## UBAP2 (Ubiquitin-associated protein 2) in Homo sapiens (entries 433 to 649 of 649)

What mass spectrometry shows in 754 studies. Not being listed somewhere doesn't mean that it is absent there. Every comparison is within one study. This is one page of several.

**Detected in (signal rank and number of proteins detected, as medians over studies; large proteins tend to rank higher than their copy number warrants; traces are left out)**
• peripheral blood leukemia cells  no. 3800 of 5600 (2 studies, 3700 to 3900)
• intestinal organoid monolayers (Homo sapiens with microbial community)  no. 4000 of 6300 (1 study)
• colon goblet cells  no. 4300 of 6800 (1 study)
• lung tumor  no. 4300 of 6800 (2 studies, 4000 to 4600)
• EA.hy926 cells  no. 4600 of 7900 (2 studies, 3900 to 5300)
• adrenal gland  no. 4400 of 6900 (2 studies, 4000 to 4800)
• iPSC-derived dopaminergic neurons  no. 4900 of 8800 (1 study)
• iPSC-derived macrophages  no. 4500 of 7200 (2 studies, 3200 to 5800)
• patient-derived tumoroids  no. 4400 of 6600 (1 study)
• IMR-90 cells  no. 4600 of 7500 (1 study)
• enteroids  no. 4300 of 6300 (1 study)
• CD8+ CAR-T cells  no. 4400 of 6400 (1 study)
• mammary xenograft tumor (Homo sapiens with Mus musculus)  no. 5000 of 8100 (1 study)
• KCNR cells  no. 5200 of 8700 (1 study)
• N/TERT-1 keratinocytes  no. 4600 of 6900 (1 study)
• iPSC-derived cardiac cells  no. 4600 of 6800 (1 study)
• transplanted colon organoids  no. 4600 of 6700 (1 study)
• iPSC-derived retinal pigment epithelium  no. 4900 of 7600 (1 study)
• TT cells  no. 5200 of 8100 (1 study)
• metastatic pancreatic ductal adenocarcinoma tumor  no. 4800 of 7000 (1 study)
• placenta barrier model  no. 4900 of 7200 (1 study)

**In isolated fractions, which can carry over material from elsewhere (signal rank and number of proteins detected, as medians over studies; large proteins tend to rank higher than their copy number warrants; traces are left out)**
• HEK293F cells, sucrose cushion pellet  no. 370 of 2000 (1 study)
• MDA-MB-231 cells, mitochondria  no. 520 of 2100 (1 study)
• U2OS cells, microtubule-enriched residue  no. 810 of 2800 (1 study)
• Huh7 cells, cytoplasm  no. 1500 of 5700 (1 study)
• naive pluripotent stem cells, chromatin  no. 1500 of 5600 (1 study)
• fibroblasts, organelles (Homo sapiens with Murine respirovirus)  no. 1900 of 6700 (1 study)

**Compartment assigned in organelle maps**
• nucleus  U2OS cells, SGBS adipocytes, THP-1 cells
• cytosol, including cytoskeleton  MCF7 cells, NCI-H322 cells

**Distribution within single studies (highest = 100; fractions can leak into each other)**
• haematopoietic and lymphoid cancer cell lines 100, large intestine cancer cell lines 67, bone cancer cell lines 60, kidney cancer cell lines 56, down to biliary tract cancer cell lines 28
• HCC2157 cells 100, BT-549 cells 76, HCC1599 cells 72, MDA-MB-453 cells 64, down to SUM185PE cells 44
• induced pluripotent stem cells 100, embryoid bodies 82, foreskin fibroblasts 52
• A-498 cells 100, Caki-2 cells 82, ACHN cells 69, ECRF24 cells 51, down to Caki-1 cells 41
• NB4 cells 100, KG-1 cells 69, OCI-AML2 cells 61, SD-1 cells 61, down to SET-2 cells 23
• SH-4 cells 100, G-361 cells 55, A375 cells 54, SK-MEL-1 cells 48, down to SK-MEL-3 cells 44
• COR-L24 cells 100, KYSE-270 cells 59, SU.86.86 cells 54, TT cells 18
• PLC/PRF/5 cells 100, HuH-6 cells 71, PH5CH hepatocytes 54, Hep3B cells 52, down to HLE cells 36
• SK-MEL-2 cells 100, Jurkat cells 89, K562 cells 79, LPS141 cells 65, down to NCI-H2030 cells 42
• PANC-1 cells 100, HPAC cells 79, AsPC-1 cells 76, Panc 10.05 cells 71, down to SW1990 cells 56
• K562 cells 100, U2OS cells 49, A549 cells 46, HEK293 cells 43, down to LNCaP cells 3
• PLC/PRF/5 cells 100, PH5CM-LTb1 cells 94, Huh-6 cells 72, PH5CH-LTm cells 67, down to HLE cells 36
• NOMO-1 cells 100, K562 cells 96, MOLM-16 cells 26
• fractions of HEK293T cells: whole 100, microsomes 58, REEP5-positive ER membrane vesicles 29

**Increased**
• BRAF-inhibitor-resistant human A375R melanoma cells selected with PLX4032 | CR-1-31-B (10 nM, 36 h) vs DMSO | 1.7× (n=4)
• human A549 lung carcinoma cells | 4 Gy ionizing radiation vs unirradiated, both PRDX6 knockdown | 2.1× (n=3)
• human A549-ACE2 cells | SARS-CoV-2 infection (24 h) vs uninfected | 1.3× (n=2)
• adrenal gland tissue from children | adrenocortical tumour vs normal adrenal tissue | 1.6× (n=32)
• primary B cells isolated from human peripheral blood and cultured | EBV infection (2 days) vs uninfected | 3.9× (n=3)
• primary B cells isolated from human peripheral blood and cultured | EBV infection (4 days) vs uninfected | 5.5× (n=3)
• primary B cells isolated from human peripheral blood and cultured | EBV infection (7 days) vs uninfected | 5× (n=3)
• primary B cells isolated from human peripheral blood and cultured | EBV infection (14 days) vs uninfected | 4.5× (n=3)
• primary B cells isolated from human peripheral blood and cultured | EBV infection (28 days) vs uninfected | 3.6× (n=3)
• human BT-549 breast cancer cells vs human MCF-10A breast epithelial cells | BT-549 triple-negative breast cancer cells vs non-tumorigenic MCF-10A cells | 2.6× (n=9)
• colon tissue from colorectal cancer patients | colorectal cancer tumor vs adjacent normal tissue | 1.6× (n=45)
• patient-derived GNS166 glioma stem cells cultured as adherent neural stem cell cultures | 5 µM FRB56 vs untreated | 1.6× (n=4)
• urea-soluble insoluble fraction of human HEK293 cells transfected with huntingtin exon 1 constructs | Httex1 72Q vs Httex1 16Q | 66× (n=3)
• urea-soluble insoluble fraction of human HEK293 cells transfected with huntingtin exon 1 constructs | Httex1 72Q-GFP vs GFP alone | 18× (n=3)
• human induced pluripotent stem cells 201B7 vs human dermal fibroblasts HDF1388 in culture | iPSC 201B7 vs parental dermal fibroblasts | 4.4× (n=3)
• human Ff-I01 iPSCs differentiated into hepatocyte-like cells in 2D culture | day 4 of differentiation vs day 0 iPSCs | 4.8× (n=2)
• human Ff-I01 iPSCs differentiated into hepatocyte-like cells in 2D culture | day 7 of differentiation vs day 0 iPSCs | 1.5× (n=3)
• human KGN granulosa tumor cells | PUM2 siRNA vs non-targeting siRNA | 1.5× (n=3)
• early-stage non-small cell lung cancer tumours | large cell neuroendocrine carcinoma vs adenocarcinoma | 1.3× (n=10)
• laser-microdissected cells from FFPE lymph node tissue of a patient with composite lymphoma | classical Hodgkin lymphoma cells vs small lymphocytic lymphoma cells | quantified only in cHL (n=4, technical repeats)
• human MDA-MB-231 breast cancer cells vs human MCF-10A breast epithelial cells | MDA-MB-231 triple-negative breast cancer cells vs non-tumorigenic MCF-10A cells | 1.9× (n=9)
• human MDA-MB-231 triple-negative breast cancer cells | radioresistant vs parental (radiosensitive) | 1.5× (n=3)
• primary human myotubes differentiated in culture from skeletal muscle myoblasts in serum-free medium | IGF1 supplementation vs none, day 5 of differentiation | 2.8× (n=4)
• primary human myotubes differentiated in culture from skeletal muscle myoblasts in serum-free medium | IGF1 supplementation vs none, day 8 of differentiation | 2.1× (n=4)
• primary human myotubes differentiated in culture from skeletal muscle myoblasts in serum-free medium | IGF1 supplementation vs none, day 10 of differentiation | 4× (n=4)
• primary human myotubes differentiated in culture from skeletal muscle myoblasts in serum-free medium | day 10 vs day 1 of differentiation, with IGF1 | 2.3× (n=4)
• human PC-3 prostate cancer cells | long-term zinc treatment vs untreated | 1.6× (n=3)
• laser-microdissected cells from formalin-fixed prostate tissue of a patient with signet ring cell carcinoma | signet ring carcinoma cells vs non-cancerous epithelial cells | 3.1× (n=3)
• human induced pluripotent stem cell-derived retinal pigment epithelium monolayers | 12 h after enzymatic dissociation vs undissociated monolayer | 1.4× (n=3)
• human induced pluripotent stem cell-derived retinal pigment epithelium monolayers | 48 h after enzymatic dissociation vs undissociated monolayer | 1.4× (n=3)
• human RPE1 cells arrested in G1 with palbociclib | palbociclib alone (enlarged) vs palbociclib plus Torin1 for 6 days | 1.6× (n=3)
• human RPE1 cells arrested in G1 with palbociclib | enlarged cells vs contact-inhibited cells, both in palbociclib for 6 days | 1.4× (n=3)
• chromatin fraction of human U2OS ARH3 knockout cells | olaparib vs DMSO, both ARH3 knockout with 90 min H2O2 | 1.8× (n=4)

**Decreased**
• human 1BR3-hTERT immortalized fibroblasts | 6 Gy irradiation (48 h) vs untreated, in PBRM1 knockout cells | 1.7× (n=2)
• human oocytes and preimplantation embryos from clinically discarded material | 2-cell embryo vs germinal vesicle oocyte | 23× (n=2)
• human A549 lung carcinoma cells (lysate) | actinomycin D + nutlin-3a vs untreated | 2.9× (n=3)
• human A549 lung carcinoma cells | PRDX6 knockdown vs control siRNA | 2.6× (n=3)
• human CD4+ T cells infected in vitro with wild-type HIV-1 | tazemetostat vs DMSO, wild-type HIV-1 infection | 1.7× (n=6)
• human cerebral organoids derived from stem cells | day 70 vs day 0 of differentiation | 1.8× (n=4)
• human cerebral organoids derived from stem cells | day 120 vs day 0 of differentiation | 1.9× (n=4)
• 10-week cortical organoids differentiated from human induced pluripotent stem cells vs human induced pluripotent stem cells (UCLiOO017-A-1 line) | cortical organoids (IDMA medium) vs undifferentiated iPSCs | 32× (n=3)
• cultured human cells | FBL knockdown vs scrambled control, 96 h | 1.3× (n=3)
• human neural stem cells differentiated in culture for 14 days vs human neural stem cells in culture | 14 days of differentiation (PBS) vs undifferentiated | 1.7× (n=3)
• embryoid bodies differentiated from human H9 embryonic stem cells vs human H9 embryonic stem cells | embryoid body differentiation vs undifferentiated stem cells | 1.6× (n=3)
• embryoid bodies differentiated from human HS980 embryonic stem cells vs human HS980 embryonic stem cells | embryoid body differentiation vs undifferentiated stem cells | 1.4× (n=3)
• FACS-sorted erythroid cells from in vitro differentiation of human CD34+ hematopoietic stem and progenitor cells | orthochromatic stage vs polychromatophilic stage | 1.8× (n=4)
• human HCC827 lung adenocarcinoma cells | gefitinib-resistant HCC827/GR vs parental HCC827 | 2× (n=3)
• human HEK293 cells | MRPS27 knockout vs wild type | 1.6× (n=4)
• human HEK293 cells | MRPS31 knockout vs wild type | 1.7× (n=4)
• human HEK293T cells | chronic heat stress 39 °C for 4 days vs 37 °C, wild type | 1.8× (n=3)
• human HEK293T cells | chronic heat stress 39 °C for 4 days vs 37 °C, Hsp90α knockout | 1.8× (n=3)
• human HEK293T cells | chronic heat stress 39 °C for 4 days vs 37 °C, Hsp90β knockout | 1.9× (n=3)
• human HEK293T cells | DMAC1 knockout vs wild type | 1.6× (n=3)
• human HEK293T cells | NDUFB10 knockout vs wild type | 1.9× (n=3)
• human HEK293T cells | MG132 vs DMSO in cysteine-free medium | 1.6× (n=4)
• CD34-positive hematopoietic stem cells from mobilized peripheral blood of healthy donors, expanded in vitro | 14 days on 3D PDMS scaffolds vs day 0 | 1.6× (n=4)
• human hematopoietic stem cells cultured ex vivo | day 11 vs day 7 of culture | 2.2× (n=4)
• human HMC3 microglial cells | narciclasine (24 h) vs DMSO | 1.8× (n=3)
• human HMC3 microglial cells | Torin2 (24 h) vs DMSO | 2.3× (n=3)
• human HT-1080 fibrosarcoma cells | miR-940 overexpression vs control pre-miR transfection | 5.1× (n=4)
• human hTERT RPE-1 retinal pigment epithelial cells | ionizing radiation-induced senescence vs proliferating cells | 2.3× (n=4)
• human imBMEP-A immortalized bone marrow erythroid progenitor cells | day 7 vs day 0 of differentiation | 22× (n=8)
• proliferative early-passage human IMR90 lung fibroblasts | Inflachromene (5 days) vs untreated | 1.7× (n=3)
• proliferative early-passage human IMR90 lung fibroblasts | serum starvation (0.01% FBS, 1 day) vs complete medium | 1.9× (n=3)
• induced hepatocytes differentiated from human iPSCs in culture vs human induced pluripotent stem cells | induced hepatocytes vs iPSCs, both control | 2.1× (n=5)
• human hiPSC-derived Ngn2-induced neurons vs human hiPSCs | Ngn2-induced neurons (18 days) vs hiPSCs | 5.5× (n=2)
• human iPSC-derived NGN2-induced glutamatergic neurons | differentiation time point 10 vs time point 1 | 2.5× (n=2)
• H9 human embryonic stem cells differentiating into induced neurons by NGN2 induction | day 2 vs day 0 of neuronal differentiation | 1.8× (n=2)
• H9 human embryonic stem cells differentiating into induced neurons by NGN2 induction | day 4 vs day 0 of neuronal differentiation | 2.7× (n=2)
• H9 human embryonic stem cells differentiating into induced neurons by NGN2 induction | day 6 vs day 0 of neuronal differentiation | 3× (n=2)
• H9 human embryonic stem cells differentiating into induced neurons by NGN2 induction | day 8 vs day 0 of neuronal differentiation | 2.6× (n=2); this study has 3 more such comparisons
• human iPSC-derived NGN2-induced glial-free excitatory neurons (igNeurons) differentiated from iPSCs | 9 days of differentiation vs undifferentiated iPSCs | 3.7× (n=3)
• human iPSC-derived NGN2-induced glial-free excitatory neurons (igNeurons) differentiated from iPSCs | day 40 neurons vs undifferentiated iPSCs | 6.8× (n=3)
• human iPSC-derived cells carrying doxycycline-inducible NGN2, cultured feeder-free | day 7 of neuronal induction vs undifferentiated iPSCs | 3.3× (n=3)
• human iPSC-derived cells carrying doxycycline-inducible NGN2, cultured feeder-free | day 14 of neuronal induction vs undifferentiated iPSCs | 5.1× (n=3)
• human induced pluripotent stem cells differentiated into keratinocytes in culture | day 17 of differentiation vs day 0 | 1.7× (n=5)
• human KOLF2.1J iPSCs differentiated into neurons in culture | day 3 of neuronal differentiation vs undifferentiated iPSCs | 2.1× (n=5)
• human KOLF2.1J iPSCs differentiated into neurons in culture | day 7 of neuronal differentiation vs undifferentiated iPSCs | 4.2× (n=5)
• human KOLF2.1J iPSCs differentiated into neurons in culture | day 10 of neuronal differentiation vs undifferentiated iPSCs | 4× (n=5)
• human KOLF2.1J iPSCs differentiated into neurons in culture | day 14 of neuronal differentiation vs undifferentiated iPSCs | 5.1× (n=5); this study has 2 more such comparisons
• human NGN3-inducible iPSC-derived neurons (NGN3m line) differentiated in culture | day 3 vs day 0 of doxycycline-induced NGN3 differentiation | 1.6× (n=3)
• human NGN3-inducible iPSC-derived neurons (NGN3m line) differentiated in culture | day 5 vs day 0 of doxycycline-induced NGN3 differentiation | 3× (n=3)
• human NGN3-inducible iPSC-derived neurons (NGN3m line) differentiated in culture | day 5 vs day 3 of doxycycline-induced NGN3 differentiation | 1.9× (n=3)
• human iPSC-derived (KOLF2.1J) neurons differentiated for 21 days | H1N1 (MOI 5, 48 h) vs mock infection | 1.8× (n=3)
• human Ff-I01 iPSCs differentiated into hepatocyte-like cells in 2D culture | day 13 of differentiation vs day 0 iPSCs | 1.9× (n=3)
• human Ff-I01 iPSCs differentiated into hepatocyte-like cells in 2D culture | day 17 of differentiation vs day 0 iPSCs | 3.5× (n=2)
• human Ff-I01 iPSCs differentiated into hepatocyte-like cells in 2D culture | day 21 of differentiation vs day 0 iPSCs | 1.9× (n=3)
• human jejunal enteroids derived from adult stem cells | basal-out suspension culture vs Matrigel culture, both in differentiation medium for 6 days | 2.2× (n=4)
• human jejunal enteroids derived from adult stem cells | apical-out suspension culture vs Matrigel culture, both in differentiation medium for 6 days | 3.9× (n=4)
• human K562 cells with SNORD127 gene inactivated | PMA vs untreated, in SNORD127-inactivated cells | 2.6× (n=3)
• human K562 cells with SNORD98 gene inactivated | PMA vs untreated, in SNORD98-inactivated cells | 1.8× (n=4)
• human K562 cells with SNORD91A gene inactivated | PMA vs untreated, in SNORD91A-inactivated cells | 2.3× (n=4)
• immortalized human KM155C25 skeletal muscle satellite cells | differentiation day 1 (24 h) vs proliferating myoblasts (day -1) | 1.5× (n=3)
• immortalized human KM155C25 skeletal muscle satellite cells | differentiation day 2 (48 h) vs proliferating myoblasts (day -1) | 1.4× (n=3)
• human LNCaP cells | compound T (48 h) vs DMSO | 2× (n=3)
• human LUHMES cells differentiated towards neurons in culture | day 15 of differentiation vs day 0, wild type | 2.7× (n=3)
• human MCF7 breast cancer cells | STARD7 shRNA knockdown vs control shRNA | 2.5× (n=3)
• human MCF7 breast cancer cells | long-term estrogen-deprived (LTED) cells in their own estrogen-free medium vs parental cells in normal medium | 1.7× (n=3)
• human MCF7 breast cancer cells | long-term estrogen deprivation vs parental regular medium | 2.2× (n=3)
• human MDA-MB-231 breast cancer cells | palbociclib (7 days) vs DMSO, in serum-containing medium | 1.3× (n=2)
• human MDA-MB-231 breast cancer cells | palbociclib (7 days) vs DMSO, serum-free medium for the last 24 h | 1.3× (n=3)
• human mesenchymal stem cells during induced adipogenic differentiation | day 2 vs day 0 of adipogenic induction, no inhibitor | 1.7× (n=3)
• human MOLM-14 acute myeloid leukemia cells | 100 nM crenolanib vs DMSO control | 1.9× (n=3)
• human MOLM-14 acute myeloid leukemia cells | crenolanib plus HPI-1 combination vs DMSO control | 1.5× (n=3)
• human NB1 neuroblastoma cells | ALKAL2 with lorlatinib vs ALKAL2 alone, 24 h | 1.4× (n=2)
• 3D neural stem cell spheroids derived from human SBAD2 iPSCs by neural induction vs human SBAD2 induced pluripotent stem cells | day 21 neural stem cells vs day 0 iPSCs | quantified only in hiPSC D0 (n=5)
• human PaTu-8902 pancreatic cancer cells | 500 nM brequinar (7 days) vs DMSO | 1.4× (n=3)
• human PC3 prostate cancer cells vs human RWPE-1 benign prostate epithelial cells | PC3 prostate cancer cells vs benign RWPE-1 cells, both in MEM | 1.5× (n=3)
• human PC3 cells | compound T (48 h) vs DMSO | 1.8× (n=3)
• human RC-K8 lymphoma cell clones | ZNF217 knockout vs wild type | 1.5× (n=4)
• human RD-ES Ewing sarcoma cells with doxycycline-inducible EWSR1-FLI1 shRNA | doxycycline-induced EWSR1-FLI1 knockdown vs untreated | 1.8× (n=3)
• human ReNcell neural stem cells differentiated into neurons | day 3 vs day 0 of neuronal induction, 2D culture | 2.5× (n=2)
• human ReNcell neural stem cells differentiated into neurons | day 8 vs day 0 of neuronal induction, 2D culture | 3× (n=2)
• human ReNcell neural stem cells differentiated into neurons | day 18 vs day 0 of neuronal induction, 2D culture | 3.5× (n=2)
• human ReNcell neural stem cells differentiated into neurons | day 3 vs day 0 of neuronal induction, 3D culture | 1.6× (n=2); this study has 2 more such comparisons
• human SEM B-cell acute lymphoblastic leukemia cells carrying an auxin-inducible degron on CTCF | CTCF degradation by IAA (48 h) vs untreated | 1.3× (n=3)
• in vitro differentiated human SGBS adipocytes | 10 µM TBBPA vs DMSO (8 days) | 2.2× (n=4)
• in vitro differentiated human SGBS adipocytes | 10 µM TCBPA vs DMSO (8 days) | 1.6× (n=4)
• human SH-SY5Y neuroblastoma cells | FT671 vs DMSO, undifferentiated | 1.5× (n=3)
• human SH-SY5Y neuroblastoma cells | differentiation for 10 days vs undifferentiated, wild type | 1.8× (n=3)
• human SW1222 colorectal cancer cells | hypoxia vs normoxia, both at pH 6.4 | 2× (n=3)
• human SW620 colorectal cancer cells | oxaliplatin vs untreated, both with OGT knockdown | 2.3× (n=3)
• human T-5H-FC#1 myxoid liposarcoma model cells transduced with lentiviral shRNA, grown as adherent monolayer cultures | GPX1 shRNA knockdown vs non-targeting control shRNA | 1.9× (n=3)
• intact dorsal forebrain-enriched telencephalic organoids grown from human H9 embryonic stem cells | day 60 vs day 40 | 1.4× (n=3)
• undifferentiated human THP-1 monocytic cells | 20 nm ammonium gold nanoparticles (15 µg/mL, 24 h) vs untreated | 1.6× (n=3)
• human THP-1 cells | Semliki Forest virus infection vs mock | 1.7× (n=4)
• PMA-differentiated human THP-1 macrophages vs human THP-1 cells | PMA-differentiated M0 macrophages vs undifferentiated THP-1 monocytes | 2.1× (n=3)
• human WaGa Merkel cell carcinoma cells | TA shRNA knockdown vs no knockdown, both with doxycycline for 9 days | 1.8× (n=3)

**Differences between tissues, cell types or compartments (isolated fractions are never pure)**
• Homo sapiens | fibroblasts vs iPSCs | 1.7× lower (n=3)
• Homo sapiens | foreskin fibroblasts vs H9 embryonic stem cells | 1.4× lower (n=3)
• Homo sapiens | foreskin fibroblasts vs HS980 embryonic stem cells | 1.5× lower (n=3)
• Homo sapiens HEK293F cells | nuclear fraction vs cytoplasmic fraction | 2.5× lower (n=4)
• human HEK293T cells expressing cleavable epitope-tagged REEP5 | microsomes vs cell lysate | 1.7× lower (n=3)
• Homo sapiens | HLE cells vs PH5CH hepatocytes | 1.5× lower (n=3)
• Homo sapiens | hiPS cells vs HEK293 cells, both carrying inducible KRAB-dCas9 | 3.6× higher (n=3)
• human neural stem cells | nucleus vs cytosol | 2.3× lower (n=4)
• Homo sapiens | PC3 vs 22RV1 cells, both vehicle controls in full medium | 4× lower (n=2)

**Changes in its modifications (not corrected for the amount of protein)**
• S1095 phosphorylation (Q5T6F2): human retinal pigment epithelial cells | USP7 inhibitor (4 h) vs untreated | 1.7× higher (n=2)
• S1095 phosphorylation (Q5T6F2): human retinal pigment epithelial cells | okadaic acid vs untreated | 4.2× higher (n=3)
• S254 phosphorylation (Q5T6F2): human retinal pigment epithelial cells | USP7 inhibitor (2 h) vs untreated | 1.6× higher (n=3)
• S254 phosphorylation (Q5T6F2): human retinal pigment epithelial cells | USP7 inhibitor (4 h) vs untreated | 1.7× higher (n=2)
• S254 phosphorylation (Q5T6F2): human retinal pigment epithelial cells | okadaic acid vs untreated | 1.4× higher (n=3)
• S277 phosphorylation (Q5T6F2): human cardiac myocytes (HCM) in culture | 10% serum (10 min) vs untreated | 9.5× higher (n=4)
• S277 phosphorylation (Q5T6F2): human DLD-1 cells | 10% serum (10 min) vs untreated | 2× higher (n=4)
• S289 phosphorylation (Q5T6F2): human BT-474 cells | 10% serum (10 min) vs untreated | 5.4× lower (n=4)
• S289 phosphorylation (Q5T6F2): human cardiac myocytes (HCM) in culture | 10% serum (10 min) vs untreated | 3.9× lower (n=4)
• S432 phosphorylation (Q5T6F2): human BT-474 cells | 10% serum (10 min) vs untreated | 1.8× higher (n=4)
• S432 phosphorylation (Q5T6F2): human ML-1 cells | 10% serum (10 min) vs untreated | 1.9× higher (n=4)
• S432 phosphorylation (Q5T6F2): human WM239a melanoma cells stably expressing BRAF V600E | trametinib (1 µM, 2 h) vs DMSO | 2.4× lower (n=4)
• S473 phosphorylation (Q5T6F2): human MIA PaCa-2 pancreatic cancer cells | MRTX1257 (24 h) vs DMSO | 1.5× lower (n=4)
• S473 phosphorylation (Q5T6F2): human PANC-1 pancreatic carcinoma cells | vvDD-IL2 vaccinia virus infection vs mock | 1.8× lower (n=4)
• S473 phosphorylation (Q5T6F2): human retinal pigment epithelial cells | USP7 inhibitor (4 h) vs untreated | 1.4× higher (n=2)
• S473 phosphorylation (Q5T6F2): human retinal pigment epithelial cells | okadaic acid vs untreated | 3.9× higher (n=3)
• S473 phosphorylation (Q5T6F2): human RPE1 epithelial cells | DYRK1B-SFB overexpression (doxycycline, 36 h) vs DYRK1B control line | 5.3× lower (n=2)
• S473 phosphorylation (Q5T6F2): human pluripotent stem cells differentiating into cerebral organoids | 4 days vs 0 min of differentiation | 2.1× lower (n=4)
• S473 phosphorylation (Q5T6F2): human pluripotent stem cells differentiating into cerebral organoids | 8 days vs 0 min of differentiation | 2.2× lower (n=4)
• S473 phosphorylation (Q5T6F2): human SW-480 colorectal adenocarcinoma cells | LB-100 (4 µM, 12 h) vs untreated | 2.9× higher (n=4)
• S473 phosphorylation (Q5T6F2): human U251 glioblastoma cells | 10 µM ALGERNON (72 h) vs untreated | 2.2× higher (n=4)
• S51 phosphorylation (Q5T6F2): human PANC-1 pancreatic carcinoma cells | vvDD-IL2 vaccinia virus infection vs mock | 3.7× higher (n=4)
• S856 phosphorylation (Q5T6F2): human retinal pigment epithelial cells | okadaic acid vs untreated | 4× higher (n=3)
• T259 phosphorylation (Q5T6F2): human OVCAR-8 ovarian cancer cells | brigatinib (2.5 µM, 1 h) vs untreated | 3.1× lower (n=3)
• T259 phosphorylation (Q5T6F2): human OVCAR-8 ovarian cancer cells | brigatinib (2.5 µM, 24 h) vs untreated | 3× lower (n=3)
• T259 phosphorylation (Q5T6F2): human PANC-1 pancreatic carcinoma cells | vvDD-IL2 vaccinia virus infection vs mock | 1.4× lower (n=4)
• T260 phosphorylation (Q5T6F2): human OVCAR-8 ovarian cancer cells | brigatinib (2.5 µM, 1 h) vs untreated | 2.7× lower (n=3)
• T260 phosphorylation (Q5T6F2): human OVCAR-8 ovarian cancer cells | brigatinib (2.5 µM, 24 h) vs untreated | 2.9× lower (n=3)
• T657 phosphorylation (Q5T6F2): human BL-2 Burkitt lymphoma cells | 30 min anti-IgM stimulation vs unstimulated, both with DMSO solvent | 1.9× lower (n=2)
• T657 phosphorylation (Q5T6F2): human NCI-H358 lung cancer cells | MRTX1257 (24 h) vs DMSO | 1.4× lower (n=4)
• T657 phosphorylation (Q5T6F2): human RPE-1 retinal pigment epithelial cells | kinase-dead DYRK1A(K188R)-SFB vs wild-type DYRK1A-SFB overexpression | 1.7× higher (n=4)
• T657 phosphorylation (Q5T6F2): human pluripotent stem cells differentiating into cerebral organoids | 4 days vs 0 min of differentiation | 2× lower (n=4)
• T657 phosphorylation (Q5T6F2): human pluripotent stem cells differentiating into cerebral organoids | 8 days vs 0 min of differentiation | 2× lower (n=4)
• Y862 phosphotyrosine (Q5T6F2): human TMD8 lymphoma cells expressing BTK | BTK L528W vs wild-type BTK, both DMSO-treated | 2.6× lower (n=2)
• Y862 phosphotyrosine (Q5T6F2): human TMD8 lymphoma cells expressing BTK | pirtobrutinib vs DMSO in wild-type BTK cells | 1.4× lower (n=2)
• Y984 phosphotyrosine (Q5T6F2): human TMD8 lymphoma cells expressing BTK | BTK L528W vs wild-type BTK, both DMSO-treated | 2.2× lower (n=2)
• Y984 phosphotyrosine (Q5T6F2): human TMD8 lymphoma cells expressing BTK | pirtobrutinib vs DMSO in BTK L528W cells | 1.3× lower (n=3)